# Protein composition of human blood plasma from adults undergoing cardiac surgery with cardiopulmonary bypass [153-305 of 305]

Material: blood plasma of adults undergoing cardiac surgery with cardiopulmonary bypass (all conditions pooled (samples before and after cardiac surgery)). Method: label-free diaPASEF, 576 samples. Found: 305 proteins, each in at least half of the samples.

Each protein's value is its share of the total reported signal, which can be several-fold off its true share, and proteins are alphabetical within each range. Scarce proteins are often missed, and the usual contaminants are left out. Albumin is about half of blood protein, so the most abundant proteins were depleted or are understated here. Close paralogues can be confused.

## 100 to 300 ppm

| gene | description |
| --- | --- |
| ACTBL2 | Beta-actin-like protein 2 |
| ADIPOQ | Adiponectin |
| APMAP | Adipocyte plasma membrane-associated protein |
| APOC2 | Apolipoprotein C-II |
| APOC4 | Apolipoprotein C-IV |
| BTD | Biotinidase |
| C4BPB | C4b-binding protein beta chain |
| CA1 | Carbonic anhydrase 1 |
| CFHR2 | Complement factor H-related protein 2 |
| CFHR4 | Complement factor H-related protein 4 |
| CFP | Properdin |
| CHI3L1 | Chitinase-3-like protein 1 |
| CNDP1 | Beta-Ala-His dipeptidase |
| CST3 | Cystatin-C |
| DBH | Dopamine beta-hydroxylase |
| EFEMP1 | EGF-containing fibulin-like extracellular matrix protein 1 |
| F11 | Coagulation factor XI |
| F13A1 | Coagulation factor XIII A chain |
| F13B | Coagulation factor XIII B chain |
| FCGBP | IgGFc-binding protein |
| FCN3 | Ficolin-3 |
| FETUB | Fetuin-B |
| GAPDH | Glyceraldehyde-3-phosphate dehydrogenase |
| HBD | Hemoglobin subunit delta |
| HGFAC | Hepatocyte growth factor activator serine protease |
| IGFBP3 | Insulin-like growth factor-binding protein 3 |
| IGHV1-18 | Immunoglobulin heavy variable 1-18 |
| IGHV1-3 | Immunoglobulin heavy variable 1-3 |
| IGHV1-69 | Immunoglobulin heavy variable 1-69 |
| IGHV2-5 | Immunoglobulin heavy variable 2-5 |
| IGHV3-13 | Immunoglobulin heavy variable 3-13 |
| IGHV3-15 | Immunoglobulin heavy variable 3-15 |
| IGHV3-64 | Immunoglobulin heavy variable 3-64 |
| IGHV3-64D | Immunoglobulin heavy variable 3-64D |
| IGHV3-72 | Immunoglobulin heavy variable 3-72 |
| IGKV1-16 | Immunoglobulin kappa variable 1-16 |
| IGKV1-17 | Immunoglobulin kappa variable 1-17 |
| IGKV1-8 | Immunoglobulin kappa variable 1-8 |
| IGKV1D-16 | Immunoglobulin kappa variable 1D-16 |
| IGKV1D-8 | Immunoglobulin kappa variable 1D-8 |
| IGKV6-21 | Immunoglobulin kappa variable 6-21 |
| IGLC1 | Immunoglobulin lambda constant 1 |
| IGLV3-10 | Immunoglobulin lambda variable 3-10 |
| IGLV3-21 | Immunoglobulin lambda variable 3-21 |
| IGLV3-25 | Immunoglobulin lambda variable 3-25 |
| IGLV3-27 | Immunoglobulin lambda variable 3-27 |
| IGLV7-46 | Immunoglobulin lambda variable 7-46 |
| LCAT | Phosphatidylcholine-sterol acyltransferase |
| LCP1 | Plastin-2 |
| LTF | Lactotransferrin |
| LYZ | Lysozyme C |
| MASP1 | Mannan-binding lectin serine protease 1 |
| MASP2 | Mannan-binding lectin serine protease 2 |
| MST1 | Hepatocyte growth factor-like protein |
| ORM2 | Alpha-1-acid glycoprotein 2 |
| PCYOX1 | Prenylcysteine oxidase 1 |
| PDE4DIP | Myomegalin |
| PLTP | Phospholipid transfer protein |
| PON3 | Serum paraoxonase/lactonase 3 |
| PRG4 | Proteoglycan 4 |
| PROC | Vitamin K-dependent protein C |
| PROZ | Vitamin K-dependent protein Z |
| PTGDS | Prostaglandin-H2 D-isomerase |
| QSOX1 | Sulfhydryl oxidase 1 |
| SELENOP | Selenoprotein P |
| SERPINA10 | Protein Z-dependent protease inhibitor |
| SERPINA5 | Plasma serine protease inhibitor |
| TGFBI | Transforming growth factor-beta-induced protein ig-h3 |
| THBS4 | Thrombospondin-4 |
| VWF | von Willebrand factor |

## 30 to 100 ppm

| gene | protein name |
| --- | --- |
| ALDOA | Fructose-bisphosphate aldolase A |
| ALDOB | Fructose-bisphosphate aldolase B |
| B2M | Beta-2-microglobulin |
| CAT | Catalase |
| CETP | Cholesteryl ester transfer protein |
| CFHR5 | Complement factor H-related protein 5 |
| CFL2 | Cofilin-2 |
| CHL1 | Neural cell adhesion molecule L1-like protein |
| CKM | Creatine kinase M-type |
| COL18A1 | Collagen alpha-1(XVIII) chain |
| COL6A3 | Collagen alpha-3(VI) chain |
| CRISP3 | Cysteine-rich secretory protein 3 |
| DEFA1/DEFA3 | Neutrophil defensin 1 |
| ENO1 | Alpha-enolase |
| F7 | Coagulation factor VII |
| FCGR3A | Low affinity immunoglobulin gamma Fc region receptor III-A |
| FCN2 | Ficolin-2 |
| FLNA | Filamin-A |
| FTL | Ferritin light chain |
| GGH | Gamma-glutamyl hydrolase |
| GP1BA | Platelet glycoprotein Ib alpha chain |
| GSTO1 | Glutathione S-transferase omega-1 |
| HBG2 | Hemoglobin subunit gamma-2 |
| HSPA5 | Endoplasmic reticulum chaperone BiP |
| IGFBP2 | Insulin-like growth factor-binding protein 2 |
| IGHV1-24 | Immunoglobulin heavy variable 1-24 |
| IGHV2-70D | Immunoglobulin heavy variable 2-70D |
| IGHV3-73 | Immunoglobulin heavy variable 3-73 |
| IGHV3-74 | Immunoglobulin heavy variable 3-74 |
| IGHV4-28 | Immunoglobulin heavy variable 4-28 |
| IGHV6-1 | Immunoglobulin heavy variable 6-1 |
| IGKV1D-13/IGKV1-13 | Immunoglobulin kappa variable 1D-13 |
| IGKV2-30 | Immunoglobulin kappa variable 2-30 |
| IGKV2-40/IGKV2D-40 | Immunoglobulin kappa variable 2-40 |
| IGKV2D-29 | Immunoglobulin kappa variable 2D-29 |
| IGLV3-19 | Immunoglobulin lambda variable 3-19 |
| IGLV6-57 | Immunoglobulin lambda variable 6-57 |
| IGLV9-49 | Immunoglobulin lambda variable 9-49 |
| IL1RAP | Interleukin-1 receptor accessory protein |
| LCN2 | Neutrophil gelatinase-associated lipocalin |
| LDHB | L-lactate dehydrogenase B chain |
| MAN1A1 | Mannosyl-oligosaccharide 1,2-alpha-mannosidase IA |
| MBL2 | Mannose-binding protein C |
| NRP1 | Neuropilin-1 |
| PCOLCE | Procollagen C-endopeptidase enhancer 1 |
| PF4 | Platelet factor 4 |
| PFN1 | Profilin-1 |
| PI16 | Peptidase inhibitor 16 |
| PIGR | Polymeric immunoglobulin receptor |
| PPBP | Platelet basic protein |
| PRDX2 | Peroxiredoxin-2 |
| PRDX6 | Peroxiredoxin-6 |
| PRG2 | Bone marrow proteoglycan |
| PZP | Pregnancy zone protein |
| RARRES2 | Retinoic acid receptor responder protein 2 |
| RNASE4 | Ribonuclease 4 |
| S100A8 | Protein S100-A8 |
| SELENBP1 | Methanethiol oxidase |
| SPP2 | Secreted phosphoprotein 24 |
| TIMP1 | Metalloproteinase inhibitor 1 |
| TNXB | Tenascin-X |
| UBB/UBC/RPS27A/… | Polyubiquitin-B |
| VASN | Vasorin |

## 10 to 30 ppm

| gene | description |
| --- | --- |
| BLVRB | Flavin reductase (NADPH) |
| CD163 | Scavenger receptor cysteine-rich type 1 protein M130 |
| COLEC11 | Collectin-11 |
| CTSG | Cathepsin G |
| FAH | Fumarylacetoacetase |
| FGL1 | Fibrinogen-like protein 1 |
| H4C1 | Histone H4 |
| IGLV4-69 | Immunoglobulin lambda variable 4-69 |
| LDHA | L-lactate dehydrogenase A chain |
| POSTN | Periostin |
| PRTN3 | Myeloblastin |
| S100A9 | Protein S100-A9 |
| SERPINB1 | Leukocyte elastase inhibitor |
| SOD3 | Extracellular superoxide dismutase [Cu-Zn] |
| THBS1 | Thrombospondin-1 |
| TLN1 | Talin-1 |
| TPI1 | Triosephosphate isomerase |
| VCAM1 | Vascular cell adhesion protein 1 |
| VCL | Vinculin |
| YWHAZ | 14-3-3 protein zeta/delta |